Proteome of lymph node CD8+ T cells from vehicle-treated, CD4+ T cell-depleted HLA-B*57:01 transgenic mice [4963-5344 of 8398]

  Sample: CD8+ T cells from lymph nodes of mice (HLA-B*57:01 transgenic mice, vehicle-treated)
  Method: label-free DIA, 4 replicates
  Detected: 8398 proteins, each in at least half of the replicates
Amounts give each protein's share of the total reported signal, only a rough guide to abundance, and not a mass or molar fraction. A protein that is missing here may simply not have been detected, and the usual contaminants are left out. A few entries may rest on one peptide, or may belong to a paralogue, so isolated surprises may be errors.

rank	gene	description	abundance (ppm)	found in
4963	Usp38	Ubiquitin carboxyl-terminal hydrolase 38	6.9	4/4
4964	Rnf181	E3 ubiquitin-protein ligase RNF181	6.9	4/4
4965	Itpkc	Inositol-trisphosphate 3-kinase C	6.9	4/4
4966	Prpf18	Pre-mRNA-splicing factor 18	6.9	4/4
4967	Ppp2r2d	Serine/threonine-protein phosphatase 2A 55 kDa regulatory subunit B delta isoform	6.9	4/4
4968	Napsa	Napsin-A	6.9	4/4
4969	Ggact	Gamma-glutamylaminecyclotransferase	6.9	4/4
4970	Zgrf1	5'-3' DNA helicase ZGRF1	6.9	4/4
4971	Tmem209	Transmembrane protein 209	6.9	4/4
4972	Jmjd6	Bifunctional arginine demethylase and lysyl-hydroxylase JMJD6	6.9	4/4
4973	Tnfsf10	Tumor necrosis factor ligand superfamily member 10	6.9	4/4
4974	Foxo3	Forkhead box protein O3	6.9	4/4
4975	Slc7a2/Slc7a1	Cationic amino acid transporter 2	6.9	4/4
4976	Wdr90	WD repeat-containing protein 90	6.9	4/4
4977	Fam3a	Protein FAM3A	6.9	4/4
4978	Mettl9	Protein-L-histidine N-pros-methyltransferase	6.9	4/4
4979	Brpf3	Bromodomain and PHD finger-containing protein 3	6.9	4/4
4980	Q8BGC1	UPF0489 protein C5orf22 homolog	6.9	4/4
4981	Ttc14	Tetratricopeptide repeat protein 14	6.9	4/4
4982	Lsm11	U7 snRNA-associated Sm-like protein LSm11	6.9	4/4
4983	Otud6b	Deubiquitinase OTUD6B	6.9	4/4
4984	Tmem41b	Transmembrane protein 41B	6.8	4/4
4985	Ccp110	Centriolar coiled-coil protein of 110 kDa	6.8	4/4
4986	Samd9l	Sterile alpha motif domain-containing protein 9-like	6.8	4/4
4987	Cebpzos	Protein CEBPZOS	6.8	4/4
4988	Snx4	Sorting nexin-4	6.8	4/4
4989	Xrcc4	DNA repair protein XRCC4	6.8	4/4
4990	Terf2ip	Telomeric repeat-binding factor 2-interacting protein 1	6.8	4/4
4991	Rlim	E3 ubiquitin-protein ligase RLIM	6.8	4/4
4992	Ighg1	Ig gamma-1 chain C region secreted form	6.8	3/4
4993	Pak1	Serine/threonine-protein kinase PAK 1	6.8	4/4
4994	Stim2	Stromal interaction molecule 2	6.8	4/4
4995	Ccr6	C-C chemokine receptor type 6	6.8	4/4
4996	Znf511	Zinc finger protein 511	6.8	4/4
4997	Tlr9	Toll-like receptor 9	6.8	4/4
4998	Ssh2	Protein phosphatase Slingshot homolog 2	6.8	4/4
4999	Ipo8	Importin-8	6.8	4/4
5000	Ifitm3	Interferon-induced transmembrane protein 3	6.8	4/4
5001	Egln1	Egl nine homolog 1	6.8	4/4
5002	Abl1	Tyrosine-protein kinase ABL1	6.8	4/4
5003	Slc29a1	Equilibrative nucleoside transporter 1	6.8	4/4
5004	Rac2	Ras-related C3 botulinum toxin substrate 2	6.8	4/4
5005	Ppm1k	Protein phosphatase Mn(2+)-dependent 1K	6.8	4/4
5006	Cep162	Centrosomal protein of 162 kDa	6.8	4/4
5007	Pglyrp2	N-acetylmuramoyl-L-alanine amidase	6.7	4/4
5008	Adck1	AarF domain-containing protein kinase 1	6.7	4/4
5009	Ralgapb	Ral GTPase-activating protein subunit beta	6.7	4/4
5010	Ntmt1	N-terminal Xaa-Pro-Lys N-methyltransferase 1	6.7	4/4
5011	Slain1	SLAIN motif-containing protein 1	6.7	4/4
5012	Rab19	Ras-related protein Rab-19	6.7	4/4
5013	Elf4	ETS-related transcription factor Elf-4	6.7	4/4
5014	Exoc6b	Exocyst complex component 6B	6.7	4/4
5015	Gstcd	Glutathione S-transferase C-terminal domain-containing protein	6.7	4/4
5016	Pnpla7	Patatin-like phospholipase domain-containing protein 7	6.7	4/4
5017	Aff3	AF4/FMR2 family member 3	6.7	4/4
5018	Fem1c	Protein fem-1 homolog C	6.7	3/4
5019	Adissp	Adipose-secreted signaling protein	6.7	4/4
5020	Anks1a	Ankyrin repeat and SAM domain-containing protein 1A	6.7	4/4
5021	Fbxl6	F-box/LRR-repeat protein 6	6.7	4/4
5022	Dnaaf10	Dynein axonemal assembly factor 10	6.7	4/4
5023	Borcs8	BLOC-1-related complex subunit 8	6.7	4/4
5024	Slc29a3	Equilibrative nucleoside transporter 3	6.7	4/4
5025	Uri1	Unconventional prefoldin RPB5 interactor	6.7	4/4
5026	Usp34	Ubiquitin carboxyl-terminal hydrolase 34	6.7	4/4
5027	Kif14	Kinesin-like protein KIF14	6.7	4/4
5028	Uap1	UDP-N-acetylhexosamine pyrophosphorylase	6.7	4/4
5029	Cep55	Centrosomal protein of 55 kDa	6.7	4/4
5030	Chil3	Chitinase-like protein 3	6.7	4/4
5031	Meak7	MTOR-associated protein MEAK7	6.7	4/4
5032	Ubn2	Ubinuclein-2	6.7	4/4
5033	Trim59	Tripartite motif-containing protein 59	6.6	4/4
5034	Galnt4	Polypeptide N-acetylgalactosaminyltransferase 4	6.6	4/4
5035	Mtnd5	NADH-ubiquinone oxidoreductase chain 5	6.6	4/4
5036	Scrn3	Secernin-3	6.6	4/4
5037	Fabp4	Fatty acid-binding protein, adipocyte	6.6	4/4
5038	Grcc10	Protein C10	6.6	4/4
5039	Eral1	GTPase Era, mitochondrial	6.6	4/4
5040	Ankrd52	Serine/threonine-protein phosphatase 6 regulatory ankyrin repeat subunit C	6.6	4/4
5041	Znf106	Zinc finger protein 106	6.6	4/4
5042	Ubqln4	Ubiquilin-4	6.6	4/4
5043	Ubr3	E3 ubiquitin-protein ligase UBR3	6.6	4/4
5044	Traf6	TNF receptor-associated factor 6	6.6	4/4
5045	Prdm10	PR domain zinc finger protein 10	6.6	4/4
5046	Vps25	Vacuolar protein-sorting-associated protein 25	6.6	4/4
5047	Gpnmb	Transmembrane glycoprotein NMB	6.6	4/4
5048	Katnb1	Katanin p80 WD40 repeat-containing subunit B1	6.6	4/4
5049	Zbtb11	Zinc finger and BTB domain-containing protein 11	6.6	4/4
5050	Krit1	Krev interaction trapped protein 1	6.6	4/4
5051	P2rx4	P2X purinoceptor 4	6.6	4/4
5052	Dnase2	Deoxyribonuclease-2-alpha	6.6	4/4
5053	Cyp2s1	Cytochrome P450 2S1	6.5	4/4
5054	Man1a2	Mannosyl-oligosaccharide 1,2-alpha-mannosidase IB	6.5	4/4
5055	Slc9a7	Sodium/hydrogen exchanger 7	6.5	4/4
5056	Eif2s3y	Eukaryotic translation initiation factor 2 subunit 3, Y-linked	6.5	4/4
5057	Nars2	Asparaginyl-tRNA synthetase	6.5	4/4
5058	Slc9a9	Sodium/hydrogen exchanger 9	6.5	4/4
5059	Ttc9c	Tetratricopeptide repeat protein 9C	6.5	4/4
5060	Lpcat1	Lysophosphatidylcholine acyltransferase 1	6.5	4/4
5061	Ifi211	Interferon-activable protein 211	6.5	4/4
5062	Klf3	Krueppel-like factor 3	6.5	4/4
5063	Akirin2	Akirin-2	6.5	4/4
5064	Zmiz2	Zinc finger MIZ domain-containing protein 2	6.5	4/4
5065	Srf	Serum response factor	6.5	4/4
5066	Med13	Mediator of RNA polymerase II transcription subunit 13	6.5	4/4
5067	Pdcd7	Programmed cell death protein 7	6.5	4/4
5068	Ap5b1	AP-5 complex subunit beta-1	6.5	4/4
5069	Clk1	Dual specificity protein kinase CLK1	6.5	4/4
5070	Ankmy2	Ankyrin repeat and MYND domain-containing protein 2	6.5	4/4
5071	Rex1bd	Required for excision 1-B domain-containing protein	6.5	4/4
5072	Hells	Lymphocyte-specific helicase	6.5	4/4
5073	Rpp21	Ribonuclease P protein subunit p21	6.5	4/4
5074	Pms2	Mismatch repair endonuclease PMS2	6.5	4/4
5075	Haus8	HAUS augmin-like complex subunit 8	6.5	4/4
5076	Pex1	Peroxisomal ATPase PEX1	6.5	4/4
5077	Cr2	Complement receptor type 2	6.5	4/4
5078	Psma8	Proteasome subunit alpha type-8	6.5	4/4
5079	Msl2	E3 ubiquitin-protein ligase MSL2	6.5	4/4
5080	Ube2d3	Ubiquitin-conjugating enzyme E2 D3	6.5	4/4
5081	Zc3h12d	Probable ribonuclease ZC3H12D	6.5	4/4
5082	Tpst2	Protein-tyrosine sulfotransferase 2	6.5	4/4
5083	Cdca7l	Cell division cycle-associated 7-like protein	6.5	4/4
5084	Med22	Mediator of RNA polymerase II transcription subunit 22	6.5	4/4
5085	Golph3l	Golgi phosphoprotein 3-like	6.5	4/4
5086	Ankrd10	Ankyrin repeat domain-containing protein 10	6.5	4/4
5087	Dera	Deoxyribose-phosphate aldolase	6.5	4/4
5088	Stam2	Signal transducing adapter molecule 2	6.5	4/4
5089	Prkx	cAMP-dependent protein kinase catalytic subunit PRKX	6.5	4/4
5090	Eps8l1	Epidermal growth factor receptor kinase substrate 8-like protein 1	6.5	4/4
5091	Zbtb9	Zinc finger and BTB domain-containing protein 9	6.4	4/4
5092	Fibp	Acidic fibroblast growth factor intracellular-binding protein	6.4	4/4
5093	Gga2	ADP-ribosylation factor-binding protein GGA2	6.4	4/4
5094	Pbk	Lymphokine-activated killer T-cell-originated protein kinase	6.4	4/4
5095	Shkbp1	SH3KBP1-binding protein 1	6.4	4/4
5096	Diaph3	Protein diaphanous homolog 3	6.4	4/4
5097	Ncapd3	Condensin-2 complex subunit D3	6.4	4/4
5098	Polr3k	DNA-directed RNA polymerase III subunit RPC10	6.4	4/4
5099	Enpp4	Bis(5'-adenosyl)-triphosphatase enpp4	6.4	4/4
5100	Adrm1	Proteasomal ubiquitin receptor ADRM1	6.4	4/4
5101	Stau1	Double-stranded RNA-binding protein Staufen homolog 1	6.4	4/4
5102	Ubr1	E3 ubiquitin-protein ligase UBR1	6.4	4/4
5103	Ferry3	FERRY endosomal RAB5 effector complex subunit 3	6.4	4/4
5104	Dusp12	Dual specificity protein phosphatase 12	6.4	4/4
5105	Sbno2	Protein strawberry notch homolog 2	6.4	4/4
5106	Ndor1	NADPH-dependent diflavin oxidoreductase 1	6.4	4/4
5107	Rab9a	Ras-related protein Rab-9A	6.4	4/4
5108	Hk2	Hexokinase-2	6.4	4/4
5109	Dicer1	Endoribonuclease Dicer	6.4	4/4
5110	Swap70	Switch-associated protein 70	6.4	4/4
5111	Sumf2	Inactive C-alpha-formylglycine-generating enzyme 2	6.4	4/4
5112	Tmem131	Transmembrane protein 131	6.4	4/4
5113	Prim1	DNA primase small subunit	6.4	4/4
5114	Mga	MAX gene-associated protein	6.4	4/4
5115	Tyms	Thymidylate synthase	6.4	4/4
5116	Zdhhc4	Palmitoyltransferase ZDHHC4	6.4	4/4
5117	Rtn4ip1	NAD(P)H oxidoreductase RTN4IP1, mitochondrial	6.4	4/4
5118	Mospd2	Motile sperm domain-containing protein 2	6.4	4/4
5119	Antxr2	Anthrax toxin receptor 2	6.4	4/4
5120	Tmem161a	Transmembrane protein 161A	6.4	4/4
5121	Inpp4a	Inositol polyphosphate-4-phosphatase type I A	6.4	4/4
5122	Arl2bp	ADP-ribosylation factor-like protein 2-binding protein	6.4	4/4
5123	Slc25a19	Mitochondrial thiamine pyrophosphate carrier	6.4	4/4
5124	Nudt6	Nucleoside diphosphate-linked moiety X motif 6	6.4	4/4
5125	Pag1	Phosphoprotein associated with glycosphingolipid-enriched microdomains 1	6.4	4/4
5126	Parl	Presenilin-associated rhomboid-like protein, mitochondrial	6.4	4/4
5127	Strn3	Striatin-3	6.4	4/4
5128	Cavin1	Caveolae-associated protein 1	6.4	4/4
5129	Aptx	Aprataxin	6.4	4/4
5130	Akap1	A-kinase anchor protein 1, mitochondrial	6.3	4/4
5131	Znf281	Zinc finger protein 281	6.3	4/4
5132	Eif4enif1	Eukaryotic translation initiation factor 4E transporter	6.3	4/4
5133	Qrsl1	Glutamyl-tRNA(Gln) amidotransferase subunit A, mitochondrial	6.3	4/4
5134	Tmem68	DGAT1/2-independent enzyme synthesizing storage lipids	6.3	4/4
5135	Kiaa0753	Protein moonraker	6.3	4/4
5136	Atf1	Cyclic AMP-dependent transcription factor ATF-1	6.3	4/4
5137	Mrpl42	Large ribosomal subunit protein mL42	6.3	4/4
5138	Dhx58	ATP-dependent RNA helicase DHX58	6.3	4/4
5139	Zfp26	Zinc finger protein 26	6.3	4/4
5140	Helz	Probable helicase with zinc finger domain	6.3	4/4
5141	Bloc1s4	Biogenesis of lysosome-related organelles complex 1 subunit 4	6.3	4/4
5142	Mief1	Mitochondrial dynamics protein MID51	6.3	4/4
5143	Myh1	Myosin-1	6.3	3/4
5144	Il27ra	Interleukin-27 receptor subunit alpha	6.3	4/4
5145	Aebp2	Zinc finger protein AEBP2	6.3	4/4
5146	Aff1	AF4/FMR2 family member 1	6.3	4/4
5147	Bloc1s5	Biogenesis of lysosome-related organelles complex 1 subunit 5	6.3	4/4
5148	Ctnna1	Catenin alpha-1	6.3	4/4
5149	Slc30a5	Proton-coupled zinc antiporter SLC30A5	6.3	4/4
5150	Trit1	tRNA dimethylallyltransferase	6.3	4/4
5151	Bag2	BAG family molecular chaperone regulator 2	6.3	4/4
5152	Calcrl	Calcitonin gene-related peptide type 1 receptor	6.3	4/4
5153	Dus1l	tRNA-dihydrouridine(16/17) synthase [NAD(P)(+)]-like	6.3	4/4
5154	Gpsm1	G-protein-signaling modulator 1	6.3	4/4
5155	Slc27a1	Long-chain fatty acid transport protein 1	6.3	4/4
5156	Clcn3	H(+)/Cl(-) exchange transporter 3	6.3	4/4
5157	Pcyt1a	Choline-phosphate cytidylyltransferase A	6.2	4/4
5158	Ucp2	Dicarboxylate carrier UCP2	6.2	4/4
5159	Cryz	Quinone oxidoreductase	6.2	4/4
5160	Ly6a	Lymphocyte antigen 6A-2/6E-1	6.2	4/4
5161	Slc5a3	Sodium/myo-inositol cotransporter	6.2	4/4
5162	Rpl35	Large ribosomal subunit protein uL29	6.2	4/4
5163	Ckap4	Cytoskeleton-associated protein 4	6.2	4/4
5164	Dus2	tRNA-dihydrouridine(20) synthase [NAD(P)+]-like	6.2	4/4
5165	Mrtfa	Myocardin-related transcription factor A	6.2	4/4
5166	Dohh	Deoxyhypusine hydroxylase	6.2	4/4
5167	Ncf4	Neutrophil cytosol factor 4	6.2	4/4
5168	Nhlrc3	NHL repeat-containing protein 3	6.2	4/4
5169	Tbc1d23	TBC1 domain family member 23	6.2	4/4
5170	H2-Eb1	H-2 class II histocompatibility antigen, E-B beta chain	6.2	4/4
5171	Zmiz1	Zinc finger MIZ domain-containing protein 1	6.2	4/4
5172	Adat3	Probable inactive tRNA-specific adenosine deaminase-like protein 3	6.2	4/4
5173	Hycc1	Hyccin	6.2	4/4
5174	Hpx	Hemopexin	6.2	4/4
5175	Yif1a	Protein YIF1A	6.2	4/4
5176	Fcrla	Fc receptor-like A	6.2	4/4
5177	Tfcp2	Alpha-globin transcription factor CP2	6.2	4/4
5178	Tti2	TELO2-interacting protein 2	6.2	4/4
5179	Dnah5	Dynein axonemal heavy chain 5	6.2	4/4
5180	Clu	Clusterin	6.2	4/4
5181	Fcho2	F-BAR domain only protein 2	6.2	4/4
5182	Galnt10	Polypeptide N-acetylgalactosaminyltransferase 10	6.2	4/4
5183	Rbsn	Rabenosyn-5	6.2	4/4
5184	Slc30a6	Zinc transporter 6	6.2	4/4
5185	Lancl2	LanC-like protein 2	6.2	4/4
5186	Smg5	Nonsense-mediated mRNA decay factor SMG5	6.2	4/4
5187	Supt7l	STAGA complex 65 subunit gamma	6.2	4/4
5188	B3galt4	Beta-1,3-galactosyltransferase 4	6.2	4/4
5189	Ubash3b	Ubiquitin-associated and SH3 domain-containing protein B	6.2	4/4
5190	Commd9	COMM domain-containing protein 9	6.2	4/4
5191	Gtf3c6	General transcription factor 3C polypeptide 6	6.2	3/4
5192	Cflar	CASP8 and FADD-like apoptosis regulator	6.2	4/4
5193	G6pc3	Glucose-6-phosphatase 3	6.2	4/4
5194	Cfap36	Cilia- and flagella-associated protein 36	6.1	4/4
5195	Cenpu	Centromere protein U	6.1	4/4
5196	Pelo	Protein pelota homolog	6.1	4/4
5197	Malsu1	Mitochondrial assembly of ribosomal large subunit protein 1	6.1	4/4
5198	Cgas	Cyclic GMP-AMP synthase	6.1	4/4
5199	Rrad	GTP-binding protein RAD	6.1	4/4
5200	Rpap2	Putative RNA polymerase II subunit B1 CTD phosphatase Rpap2	6.1	4/4
5201	Gpat4	Glycerol-3-phosphate acyltransferase 4	6.1	4/4
5202	Yipf3	Protein YIPF3	6.1	4/4
5203	Smyd3	Histone-lysine N-methyltransferase SMYD3	6.1	4/4
5204	Clasrp	CLK4-associating serine/arginine rich protein	6.1	4/4
5205	Tsen54	tRNA-splicing endonuclease subunit Sen54	6.1	4/4
5206	Snrk	SNF-related serine/threonine-protein kinase	6.1	4/4
5207	Il17ra	Interleukin-17 receptor A	6.1	4/4
5208	Daam1	Disheveled-associated activator of morphogenesis 1	6.1	4/4
5209	Dlg1	Disks large homolog 1	6.1	4/4
5210	Tspyl1	Testis-specific Y-encoded-like protein 1	6.1	4/4
5211	Zer1	Protein zer-1 homolog	6.1	4/4
5212	Adh1	Alcohol dehydrogenase 1	6.1	4/4
5213	Bclaf3	BCLAF1 and THRAP3 family member 3	6.1	4/4
5214	Kmo	Kynurenine 3-monooxygenase	6.1	4/4
5215	Atp8a1	Phospholipid-transporting ATPase IA	6.1	4/4
5216	Rnf169	E3 ubiquitin-protein ligase RNF169	6.1	4/4
5217	Rfxank	DNA-binding protein RFXANK	6.1	4/4
5218	Cnr2	Cannabinoid receptor 2	6.1	3/4
5219	Tcf3	Transcription factor E2-alpha	6.1	4/4
5220	Tnfsf14	Tumor necrosis factor ligand superfamily member 14	6.1	4/4
5221	Zfp91	E3 ubiquitin-protein ligase ZFP91	6.1	4/4
5222	Arfip2	Arfaptin-2	6.1	4/4
5223	Erlec1	Endoplasmic reticulum lectin 1	6.1	4/4
5224	Lrrc41	Leucine-rich repeat-containing protein 41	6.1	4/4
5225	Ybx3	Y-box-binding protein 3	6.1	4/4
5226	Use1	Vesicle transport protein USE1	6	4/4
5227	Dcp2	m7GpppN-mRNA hydrolase	6	4/4
5228	Parp4	Protein mono-ADP-ribosyltransferase PARP4	6	4/4
5229	Notch2	Neurogenic locus notch homolog protein 2	6	4/4
5230	B3glct	Beta-1,3-glucosyltransferase	6	4/4
5231	Irf7	Interferon regulatory factor 7	6	4/4
5232	Thoc7	THO complex subunit 7 homolog	6	4/4
5233	Slc25a17	Peroxisomal membrane protein PMP34	6	4/4
5234	Slc25a16	Solute carrier family 25 member 16	6	4/4
5235	Cd1d1	Antigen-presenting glycoprotein CD1d1	6	4/4
5236	Dpy19l3	Protein C-mannosyl-transferase DPY19L3	6	4/4
5237	Mknk1	MAP kinase-interacting serine/threonine-protein kinase 1	6	4/4
5238	Bloc1s3	Biogenesis of lysosome-related organelles complex 1 subunit 3	6	4/4
5239	Cbr3	Carbonyl reductase [NADPH] 3	6	4/4
5240	Rnf2	E3 ubiquitin-protein ligase RING2	6	4/4
5241	Rabgap1l	Rab GTPase-activating protein 1-like	6	4/4
5242	Zfp62	Zinc finger protein 62	6	4/4
5243	Oxr1	Oxidation resistance protein 1	6	4/4
5244	Kdm2b	Lysine-specific demethylase 2B	6	4/4
5245	Il21r	Interleukin-21 receptor	6	4/4
5246	Rmnd5a	E3 ubiquitin-protein ligase RMND5A	6	4/4
5247	Fbxo4	F-box only protein 4	6	4/4
5248	Serf2	Small EDRK-rich factor 2	6	4/4
5249	Dcun1d2	DCN1-like protein 2	6	4/4
5250	Pcyox1l	Prenylcysteine oxidase 1-like	6	4/4
5251	Galnt12	Polypeptide N-acetylgalactosaminyltransferase 12	6	4/4
5252	Ube2l6	Ubiquitin/ISG15-conjugating enzyme E2 L6	6	4/4
5253	Ddx49	Probable ATP-dependent RNA helicase DDX49	6	4/4
5254	Ptpmt1	Phosphatidylglycerophosphatase and protein-tyrosine phosphatase 1	6	4/4
5255	Foxj3	Forkhead box protein J3	6	4/4
5256	Ptms	Parathymosin	6	4/4
5257	Synpo	Synaptopodin	6	4/4
5258	Ankrd11	Ankyrin repeat domain-containing protein 11	6	4/4
5259	Glis1	Zinc finger protein GLIS1	5.9	4/4
5260	Tfdp1	Transcription factor Dp-1	5.9	4/4
5261	Pex10	Peroxisome biogenesis factor 10	5.9	4/4
5262	Selenow	Selenoprotein W	5.9	4/4
5263	Zbtb45	Zinc finger and BTB domain-containing protein 45	5.9	4/4
5264	Ctsh	Pro-cathepsin H	5.9	4/4
5265	Slbp	Histone RNA hairpin-binding protein	5.9	4/4
5266	Rps28	Small ribosomal subunit protein eS28	5.9	4/4
5267	Mapda	N6-Methyl-AMP deaminase	5.9	4/4
5268	Traf7	E3 ubiquitin-protein ligase TRAF7	5.9	4/4
5269	Ptpn23	Tyrosine-protein phosphatase non-receptor type 23	5.9	4/4
5270	Sdhaf1	Succinate dehydrogenase assembly factor 1, mitochondrial	5.9	4/4
5271	Bcdin3d	RNA 5'-monophosphate methyltransferase	5.9	4/4
5272	Ccdc117	Coiled-coil domain-containing protein 117	5.9	4/4
5273	Dennd1b	DENN domain-containing protein 1B	5.9	4/4
5274	Bcas3	BCAS3 microtubule associated cell migration factor	5.9	4/4
5275	Eif4e3	Eukaryotic translation initiation factor 4E type 3	5.9	4/4
5276	Rilpl2	RILP-like protein 2	5.9	4/4
5277	Tnfrsf18	Tumor necrosis factor receptor superfamily member 18	5.9	4/4
5278	Oasl1	2'-5'-oligoadenylate synthase-like protein 1	5.9	4/4
5279	Med7	Mediator of RNA polymerase II transcription subunit 7	5.9	4/4
5280	Trappc2	Trafficking protein particle complex subunit 2	5.9	4/4
5281	Coro2a	Coronin-2A	5.9	4/4
5282	Txlng	Gamma-taxilin	5.9	4/4
5283	Cmtm7	CKLF-like MARVEL transmembrane domain-containing protein 7	5.9	4/4
5284	Myo5a	Unconventional myosin-Va	5.9	4/4
5285	Eomes	Eomesodermin homolog	5.9	4/4
5286	Polg	DNA polymerase subunit gamma-1	5.9	4/4
5287	Txk	Tyrosine-protein kinase TXK	5.9	4/4
5288	Eapp	E2F-associated phosphoprotein	5.9	4/4
5289	Tnnc2	Troponin C, skeletal muscle	5.9	2/4
5290	Cmc2	COX assembly mitochondrial protein 2 homolog	5.9	4/4
5291	Nudt19	Acyl-coenzyme A diphosphatase NUDT19	5.9	4/4
5292	Dnajc16	DnaJ homolog subfamily C member 16	5.9	4/4
5293	Ptgs1	Prostaglandin G/H synthase 1	5.9	4/4
5294	Nsmaf	Protein FAN	5.9	4/4
5295	Zfand2b	AN1-type zinc finger protein 2B	5.9	4/4
5296	Ppp4r1	Serine/threonine-protein phosphatase 4 regulatory subunit 1	5.9	4/4
5297	Commd7	COMM domain-containing protein 7	5.9	4/4
5298	Pex6	Peroxisomal ATPase PEX6	5.9	4/4
5299	Usp30	Ubiquitin carboxyl-terminal hydrolase 30	5.9	4/4
5300	Hif1an	Hypoxia-inducible factor 1-alpha inhibitor	5.9	4/4
5301	Serinc3	Serine incorporator 3	5.8	4/4
5302	Ube2j2	Ubiquitin-conjugating enzyme E2 J2	5.8	4/4
5303	Cyb5r4	Cytochrome b5 reductase 4	5.8	4/4
5304	Atp6ap2	Renin receptor	5.8	4/4
5305	Smarcad1	SWI/SNF-related matrix-associated actin-dependent regulator of chromatin subfamily A containing DEAD/H box 1	5.8	4/4
5306	Mrpl18	Large ribosomal subunit protein uL18m	5.8	4/4
5307	Kat5	Histone acetyltransferase KAT5	5.8	4/4
5308	Hivep2	Transcription factor HIVEP2	5.8	4/4
5309	Dcxr	L-xylulose reductase	5.8	4/4
5310	Pten	Phosphatidylinositol 3,4,5-trisphosphate 3-phosphatase and dual-specificity protein phosphatase PTEN	5.8	4/4
5311	Slc2a3	Solute carrier family 2, facilitated glucose transporter member 3	5.8	4/4
5312	Prrc2b	Protein PRRC2B	5.8	4/4
5313	Tbc1d22a	TBC1 domain family member 22A	5.8	4/4
5314	Nktr	NK-tumor recognition protein	5.8	4/4
5315	Ciao3	Cytosolic iron-sulfur assembly component 3	5.8	4/4
5316	Skap2	Src kinase-associated phosphoprotein 2	5.8	4/4
5317	Pigq	Phosphatidylinositol N-acetylglucosaminyltransferase subunit Q	5.8	4/4
5318	Hacl1	2-hydroxyacyl-CoA lyase 1	5.8	4/4
5319	Kctd1	BTB/POZ domain-containing protein KCTD1	5.8	4/4
5320	Sppl2a	Signal peptide peptidase-like 2A	5.8	4/4
5321	Riok2	Serine/threonine-protein kinase RIO2	5.8	4/4
5322	Ptpn9	Tyrosine-protein phosphatase non-receptor type 9	5.8	4/4
5323	Spred2	Sprouty-related, EVH1 domain-containing protein 2	5.8	4/4
5324	Dph5	Diphthine methyl ester synthase	5.8	4/4
5325	R3hcc1l	Coiled-coil domain-containing protein R3HCC1L	5.8	4/4
5326	Irak1	Interleukin-1 receptor-associated kinase 1	5.8	4/4
5327	Slc14a1	Urea transporter 1	5.8	4/4
5328	Hspa13	Heat shock 70 kDa protein 13	5.7	4/4
5329	Amacr	Alpha-methylacyl-CoA racemase	5.7	4/4
5330	Kdm4a	Lysine-specific demethylase 4A	5.7	4/4
5331	Cenatac	Centrosomal AT-AC splicing factor	5.7	4/4
5332	Txnl4b	Thioredoxin-like protein 4B	5.7	4/4
5333	Tbx21	T-box transcription factor TBX21	5.7	4/4
5334	Serpina1d	Alpha-1-antitrypsin 1-4	5.7	4/4
5335	Ppcdc	Phosphopantothenoylcysteine decarboxylase	5.7	4/4
5336	Tm2d3	TM2 domain-containing protein 3	5.7	4/4
5337	Prxl2b	Prostamide/prostaglandin F synthase	5.7	4/4
5338	Gtpbp3	5-taurinomethyluridine-[tRNA] synthase subunit GTPB3, mitochondrial	5.7	4/4
5339	Ncoa1	Nuclear receptor coactivator 1	5.7	4/4
5340	Mapk7	Mitogen-activated protein kinase 7	5.7	4/4
5341	Cenpt	Centromere protein T	5.7	4/4
5342	Arid4b	AT-rich interactive domain-containing protein 4B	5.7	4/4
5343	Gata3	Trans-acting T-cell-specific transcription factor GATA-3	5.7	4/4
5344	Mea1	Male-enhanced antigen 1	5.7	4/4